**Homo sapiens Zinc finger protein 827 (ZNF827)**

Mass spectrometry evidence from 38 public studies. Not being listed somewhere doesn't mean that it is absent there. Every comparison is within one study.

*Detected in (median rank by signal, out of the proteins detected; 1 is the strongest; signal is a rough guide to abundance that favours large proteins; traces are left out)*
- IMR-90 cells: no. 2200 of 8100 (1 study)
- D283 Med cells: no. 2700 of 9600 (1 study)
- K029A cells: no. 2700 of 6600 (1 study)
- BT-474 cells: no. 3300 of 5600 (1 study)
- Huh7 cells: no. 4100 of 8600 (2 studies, 2300 to 6000)
- SK-BR-3 cells: no. 3400 of 5600 (1 study)
- 1321N1 cells: no. 4700 of 11000 (1 study)
- T47D cells: no. 3500 of 5600 (1 study)
- BT40 cells: no. 3200 of 4600 (1 study)
- MDA-MB-231-LM2 cells: no. 3500 of 5600 (1 study)
- HMy2.C1R cells: no. 4200 of 7700 (1 study)
- SH-SY5Y cells: no. 4600 of 8400 (3 studies, 4300 to 6100)
- SUM159PT cells: no. 3700 of 5600 (1 study)
- MDA-MB-468 cells: no. 4600 of 8200 (2 studies, 3800 to 5500)
- mesenchymal stem cells: no. 4200 of 6800 (1 study)
- MDA-MB-231 cells: no. 3900 of 5600 (1 study)
- MCF10A cells: no. 3900 of 5600 (1 study)
- MD55A3 cells: no. 4600 of 7700 (1 study)
- BT-20 cells: no. 4900 of 8100 (1 study)
- SK-MEL-28 cells: no. 5800 of 11000 (1 study)
- K562 cells: no. 4900 of 7700 (1 study)
- Merkel cell carcinoma xenograft tumor (Homo sapiens with Mus musculus): no. 5900 of 11000 (1 study)
- OCI-Ly1 cells: no. 5100 of 7900 (1 study)
- A375 cells: no. 5900 of 9000 (1 study)
- HEK293 cells: no. 6500 of 11000 (1 study)
- HCT116 cells: no. 6000 of 9000 (3 studies, 4000 to 6300)
- LS180 cells: no. 6600 of 11000 (1 study)

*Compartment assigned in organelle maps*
- nucleus: NCI-H1568 cells, NCI-H1975 cells, NCI-H2009 cells, NCI-H727 cells, iNeurons

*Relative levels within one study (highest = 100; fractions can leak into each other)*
- autonomic ganglia cancer cell lines 100, bone cancer cell lines 83, urinary tract cancer cells 77, esophagus cancer cell lines 74, down to biliary tract cancer cell lines 28

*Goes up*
- EBV infection (7 days) vs uninfected, in primary B cells isolated from human peripheral blood and cultured: 1.9x (n=3)
- EBV infection (14 days) vs uninfected, in primary B cells isolated from human peripheral blood and cultured: 2.2x (n=3)
- EBV infection (28 days) vs uninfected, in primary B cells isolated from human peripheral blood and cultured: 2.1x (n=3)
- day 17 of differentiation vs day 0, in human induced pluripotent stem cells differentiated into keratinocytes in culture: quantified only in Day 17 (n=5)
- 1 nM R1881 for 28 h vs DMSO, in human VCaP prostate cancer cells after 2 days in hormone-deprived medium: 2x (n=3)

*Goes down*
- covalent PIN1 inhibitor CL41 vs DMSO, in cultured human cells: 2x (n=2)
- covalent PIN1 inhibitor CL71 vs DMSO, in cultured human cells: 1.7x (n=2)
- covalent PIN1 inhibitor CL74 vs DMSO, in cultured human cells: 1.4x (n=2)
- Torin2 (24 h) vs DMSO, in human HMC3 microglial cells: 1.6x (n=3)
- RSL3 vs vehicle (DMSO), in human HT-1080 fibrosarcoma cells: 1.4x (n=3)
- replicative senescent vs proliferative, in NP-40-insoluble fraction of human IMR90 lung fibroblasts: 1.9x (n=4)
- replicative senescent vs proliferative, both ATP-supplemented, in NP-40-insoluble fraction of human IMR90 lung fibroblasts: 2.4x (n=4)
- 5 uM brequinar (24 h) vs DMSO, in human PaTu-8988T pancreatic cancer cells: 1.4x (n=3)

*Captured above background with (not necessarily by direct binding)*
- HDAC1-FLAG pull-down vs control pull-down, in anti-FLAG pull-downs from human HAP1 cells: quantified only in HDAC1-FLAG (n=3)
- RNF4-TULIP2 pull-down vs RNF4-TULIP2-ΔGG pull-down, in Ni-NTA pull-downs of RNF4-TULIP2 constructs from human U2OS cells: quantified only in RNF4-TULIP2 (n=2)
- anti-SUMO2/3 IP vs control IgG IP, in SENP3 knockout cells, in immunoprecipitates from human U2OS cells: quantified only in KO SUMO2/3 IP (n=3)
- ZBTB48 ChIP vs IgG ChIP, in anti-telomere-factor ChIP pull-downs of crosslinked chromatin from human U2OS cells: quantified only in ZBTB48 ChIP (n=4)

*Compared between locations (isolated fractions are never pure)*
- nucleus vs cytosol, resting cells, in Homo sapiens CD4+ T cells: 5.4x higher (n=3)

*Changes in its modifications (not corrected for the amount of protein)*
- S102 phosphorylation (Q17R98): 30 min anti-IgM stimulation vs unstimulated, both with DMSO solvent, in human BL-2 Burkitt lymphoma cells: 2x higher (n=2)
- S207 phosphorylation (Q17R98): vvDD-IL2 vaccinia virus infection vs mock, in human PANC-1 pancreatic carcinoma cells: 1.3x lower (n=4)
- S207 phosphorylation (Q17R98): DYRK1A(WT)-SFB overexpression vs parental, in human RPE-1 retinal pigment epithelial cells: 2x lower (n=4)
- S207 phosphorylation (Q17R98): kinase-dead DYRK1A(K188R)-SFB vs wild-type DYRK1A-SFB overexpression, in human RPE-1 retinal pigment epithelial cells: 2x higher (n=4)
- S483 phosphorylation (Q17R98): additional 10% serum (10 min) vs untreated, in human SU-DHL-4 cells: 28x higher (n=4)
- S504 phosphorylation (Q17R98): 10% serum (10 min) vs untreated, in human HaCaT cells: 12x lower (n=4)
- S689 phosphorylation (Q17R98): LB-100 (4 µM, 12 h) vs untreated, in human SW-480 colorectal adenocarcinoma cells: 1.5x lower (n=4)
- T506 phosphorylation (Q17R98): 10% serum (10 min) vs untreated, in human cardiac myocytes (HCM) in culture: 15x lower (n=4)
- T506 phosphorylation (Q17R98): DYRK1A(WT)-SFB overexpression vs parental, in human RPE-1 retinal pigment epithelial cells: 1.7x lower (n=4)
- T506 phosphorylation (Q17R98): kinase-dead DYRK1A(K188R)-SFB vs wild-type DYRK1A-SFB overexpression, in human RPE-1 retinal pigment epithelial cells: 1.7x higher (n=4)